== Proteome of precision-cut human donor liver slices cultured at normal and mildly raised temperature (rows 1–371 of 5576) ==

Thin precision-cut slices were taken from human donor livers that had not been used for transplantation and were kept in culture at 37 °C or at a mild hyperthermic 40 °C for up to two days. Slices keep the liver's architecture and mix of cell types, so they are used to study how whole tissue responds over longer periods than intact organs are usually perfused. Samples from all temperatures and time points are pooled here to describe what the cultured tissue contains.

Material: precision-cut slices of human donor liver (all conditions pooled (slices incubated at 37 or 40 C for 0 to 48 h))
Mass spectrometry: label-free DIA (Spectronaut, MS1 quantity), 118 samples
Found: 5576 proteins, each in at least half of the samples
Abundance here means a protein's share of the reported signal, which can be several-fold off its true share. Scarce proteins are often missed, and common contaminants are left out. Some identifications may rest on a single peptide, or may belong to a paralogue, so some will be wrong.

CES1: 2%; CPS1: 1.4%; ACTG1: 1.4%; ADH1B: 1.4%; H4C1: 1.2%; GLUD1: 1.1%; ADH4: 1%; AGXT: 1%; GSTA1: 0.94%; HMGCS2: 0.87%; EPHX1: 0.81%; ALDH2: 0.76%; ACAA2: 0.73%; H2AC20/H2AC18: 0.7%; ALDH1A1: 0.68%; ALDOB: 0.66%; DCXR: 0.62%; HSP90B1: 0.61%; EEF1A1: 0.61%; GOT2: 0.56%; KRT8: 0.55%; SLC25A6: 0.47%; ACAT1: 0.45%; PDIA3: 0.44%; ATP5F1B: 0.44%; AKR1C1: 0.41%.
ACSL1: 0.41%; UGP2: 0.41%; ASS1: 0.4%; RDH16: 0.4%; HSP90AB1: 0.39%; GAPDH: 0.38%; IDH1: 0.37%; HADH: 0.36%; LDHA: 0.36%; ATP5F1A: 0.34%; CTSD: 0.34%; HSPD1: 0.34%; PDIA4: 0.32%; GATM: 0.32%; P4HB: 0.31%; SORD: 0.3%; KRT18: 0.3%; HSPA1A/HSPA1B: 0.3%; CAT: 0.3%; PRDX6: 0.29%; DECR1: 0.29%; HSPA5: 0.29%; ECHS1: 0.28%; PCK2: 0.28%; HADHB: 0.28%; MDH2: 0.27%.
GRHPR: 0.27%; VDAC1: 0.27%; ARG1: 0.27%; CYB5A: 0.26%; ADH1C: 0.26%; ABAT: 0.26%; GSTA2: 0.26%; H3C1: 0.25%; UGT2B17: 0.25%; ALDH6A1: 0.25%; UGT1A9: 0.25%; APMAP: 0.24%; PEBP1: 0.24%; FBP2: 0.24%; OTC: 0.24%; SULT2A1: 0.24%; HSPA6: 0.23%, found in 112 of 118; GSTO1: 0.23%; MT-CO2: 0.23%; CSE1L: 0.23%; HSD17B6: 0.23%; PPIB: 0.22%; UGT2B7: 0.22%; H2BC12/H2BC12L/H2BC5/…: 0.21%; TUBA1B: 0.21%; ETFB: 0.21%.
CALR: 0.21%; UGT2B4: 0.21%; NAMPT: 0.2%; PRDX1: 0.2%; ETFA: 0.2%; FMO3: 0.2%; FTCD: 0.2%; CYP2C9: 0.2%; PFN1: 0.19%; UGT2B10: 0.19%; PGK1: 0.19%; ANXA6: 0.19%; HBA1: 0.19%; RPN1: 0.19%; PHB2: 0.19%; HADHA: 0.18%; MAOA: 0.18%; ALB: 0.18%; SLC25A3: 0.18%; HSPE1: 0.18%; SLC25A20: 0.18%; IDH2: 0.18%; CA2: 0.18%; ACADSB: 0.17%; NNMT: 0.17%; HPD: 0.17%.
MGST1: 0.17%; ADH6: 0.17%; ALDH4A1: 0.16%; CTSB: 0.16%; TMT1A: 0.16%; PDIA6: 0.16%; BHMT: 0.16%; HYOU1: 0.16%; PC: 0.16%; COX4I1: 0.16%; CNDP2: 0.15%; CRYZ: 0.15%; AOX1: 0.15%; ENO1: 0.15%; GOT1: 0.15%; MTTP: 0.15%; PHB1: 0.15%; CCT5: 0.15%; FABP1: 0.15%; ALDH1L1: 0.14%; PFKL: 0.14%; FBP1: 0.14%; EHHADH: 0.14%; MTHFD1: 0.14%; CMBL: 0.14%; MT-ATP6: 0.14%.
HP: 0.13%; ETFDH: 0.13%; FASN: 0.13%; ECH1: 0.13%; RIDA: 0.13%; MAT1A: 0.13%; TUBB4B: 0.13%; ALDH7A1: 0.13%; KHK: 0.13%; SLC27A5: 0.13%; HSD17B10: 0.13%; FGG: 0.13%; CES2: 0.13%; ANXA2: 0.13%; APOE: 0.13%; ALKBH5: 0.13%; CBR1: 0.13%; CANX: 0.13%; SELENBP1: 0.13%; PGM1: 0.12%; PPIA: 0.12%; RPS18: 0.12%; COX6C: 0.12%; LMAN2: 0.12%; TUBB2A: 0.12%; ACADS: 0.12%.
SUCLG2: 0.12%; HSD17B4: 0.12%; TGM2: 0.12%; SDHB: 0.12%; RPS16: 0.12%; GANAB: 0.12%; ATP5PB: 0.12%; GLYAT: 0.12%; BDH1: 0.12%; ECHDC2: 0.12%; ACAA1: 0.12%; DDOST: 0.12%; SCP2: 0.12%; UQCR10: 0.12%; TKFC: 0.12%; VDAC2: 0.11%; ALDH9A1: 0.11%; UGDH: 0.11%; SDHA: 0.11%; UQCRC1: 0.11%; ASGR1: 0.11%; AK2: 0.11%; RAB1B: 0.11%; CYP4A11: 0.11%; HSD11B1: 0.11%; AK3: 0.11%.
EEF2: 0.11%; RPN2: 0.11%; RPS3: 0.11%; LAP3: 0.11%; ATP5PO: 0.11%; SHMT1: 0.11%; RPL6: 0.11%; AIFM1: 0.11%; CRP: 0.11%; AKR1D1: 0.1%; ANPEP: 0.1%; SLC25A13: 0.1%; GATD3: 0.1%; CYP2E1: 0.1%; UGT2B15: 0.1%; ANXA4: 0.1%; ALDH3A2: 0.1%; CYB5R3: 0.099%; HAO1: 0.099%; GDI2: 0.099%; ACSM2B: 0.099%; NNT: 0.098%; RPS9: 0.097%; ACADVL: 0.097%; CTSZ: 0.095%; VIM: 0.095%.
SERPINA1: 0.095%; CYC1: 0.095%; SHMT2: 0.094%; AHCY: 0.094%; RPL14: 0.094%; CYP2C8: 0.093%; NIPSNAP1: 0.093%; RPL7A: 0.092%; ACTN1: 0.092%; CES1P1: 0.092%; GPD1: 0.091%; NME2: 0.091%; MACF1: 0.091%; ACOT13: 0.091%; PRDX5: 0.09%; ITGB1: 0.089%; ATP5ME: 0.089%; FH: 0.089%; HSPB1: 0.089%; ERP29: 0.089%; PCYOX1: 0.088%; RPS10: 0.088%; RPSA: 0.088%; ADH5: 0.087%; RPL7: 0.087%; MTCH2: 0.086%.
PTGR1: 0.086%; ASL: 0.085%; POR: 0.085%; CYP3A4: 0.084%; LMNA: 0.084%; DMGDH: 0.084%; PLCH1: 0.084%; TPI1: 0.083%; CAND1: 0.083%; PLEC: 0.083%; HSPA8: 0.083%; MAOB: 0.083%; RDX: 0.083%; ATP5MG: 0.083%; ACADM: 0.083%; FAH: 0.082%; TPP1: 0.082%; ACOT1: 0.081%; RPS25: 0.081%; CD81: 0.08%; EEF1G: 0.08%; LMAN1: 0.08%; SEC61A1: 0.08%; GPI: 0.079%; HSP90AA1: 0.079%; TMED10: 0.078%.
SPRYD4: 0.078%; RPS15A: 0.078%; SULT1A1: 0.078%; UGT1A7: 0.077%; RPS4X: 0.077%; H1-4: 0.076%; ARF1: 0.076%; G6PC1: 0.076%; CYP2A6: 0.075%; PGAM1: 0.075%; SLC25A1: 0.075%; COX6A1: 0.075%; TECR: 0.075%; SFXN1: 0.074%; RPS20: 0.074%; YWHAB: 0.074%; MYH14: 0.074%; CTNNB1: 0.074%; MAT2A: 0.074%; EBP: 0.074%; TXNDC5: 0.073%; SOD2: 0.073%; MPST: 0.073%; IVD: 0.073%; ALDH1L2: 0.073%; EPHX2: 0.073%.
PRDX2: 0.073%; ANXA5: 0.073%; MSN: 0.073%; RPL12: 0.072%; SSR4: 0.072%; PXMP2: 0.072%; FGA: 0.071%; RPS7: 0.071%; STT3A: 0.071%; TMED9: 0.07%; CLTC: 0.07%; TUBB: 0.07%; TMEM205: 0.07%; ATP5F1C: 0.069%; HIBCH: 0.069%; ALDH5A1: 0.069%; MDH1: 0.069%; UQCRC2: 0.069%; SARDH: 0.069%; RPL15: 0.068%; SLC25A10: 0.068%; RPL18: 0.068%; TST: 0.068%; ENPEP: 0.068%; RPL27: 0.068%; C3: 0.068%.
RPS27A: 0.068%; CPT2: 0.068%; PKM: 0.068%; SLC25A4: 0.068%; AKR1C3: 0.068%; RPL10A: 0.067%; HSPA9: 0.067%; RPS19: 0.067%; RPS3A: 0.067%; RPL8: 0.067%; MLEC: 0.067%; ACTN4: 0.067%; FGB: 0.066%; BAAT: 0.066%; AKR1C2: 0.066%; DLD: 0.066%; ERGIC1: 0.066%; RPL3: 0.066%; UQCRFS1: 0.066%; TPR: 0.065%; GLDC: 0.065%; NOC2L: 0.065%; HACD3: 0.065%; YWHAE: 0.065%; MRC1: 0.065%; AADAC: 0.064%.
NADK2: 0.063%; PRXL2A: 0.063%; ACY1: 0.063%; SPTAN1: 0.062%; EIF4A2: 0.062%; DLST: 0.062%; SULT1A3/SULT1A4: 0.062%; PLS3: 0.062%; RPS2: 0.062%; PARK7: 0.062%; SF3A1: 0.062%; HMGCL: 0.062%; GNB2: 0.061%; UGT1A1: 0.061%; RTN4: 0.06%; ERG28: 0.06%; ACAD10: 0.06%; AGL: 0.06%; MMUT: 0.06%; ITGB6: 0.059%; RPL13: 0.059%; PGD: 0.058%; HNRNPU: 0.058%; PSMA7: 0.058%; ACO1: 0.058%; FMO5: 0.058%.
SCCPDH: 0.057%; ATP1A1: 0.057%; ACSM2A: 0.057%; REEP6: 0.057%; MPDU1: 0.057%; HAGH: 0.056%; DPYS: 0.056%.

Hepatocyte enzymes dominate the top of the list, including carboxylesterase 1, the urea-cycle enzymes carbamoyl-phosphate synthase 1 and argininosuccinate synthase, alcohol dehydrogenases and many mitochondrial fatty-acid oxidation enzymes. The ER and cytosolic chaperones endoplasmin, HSP90-beta, HSP70 and BiP also rank high. Albumin is not among the top entries, possibly because secreted proteins leave the slices during culture. Values are shares of the total protein signal, not absolute amounts, and the many samples are repeated slices from far fewer donor livers.